**I79_004410 (Chromobox protein-like 3), Cricetulus griseus**

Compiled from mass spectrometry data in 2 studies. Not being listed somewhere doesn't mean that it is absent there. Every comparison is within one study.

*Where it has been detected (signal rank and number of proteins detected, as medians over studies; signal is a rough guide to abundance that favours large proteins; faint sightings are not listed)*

- CHO-K1GS cells; no. 1000 of 4700 (1 study)
- CHO-K1 cells; no. 2000 of 5000 (2 studies, 1400 to 2600)

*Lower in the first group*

- stationary phase (168 h) vs exponential growth phase (96 h) [non-antibody-producing CHO-K1GS cells grown in shake-flask culture]: 1.5× (n=4)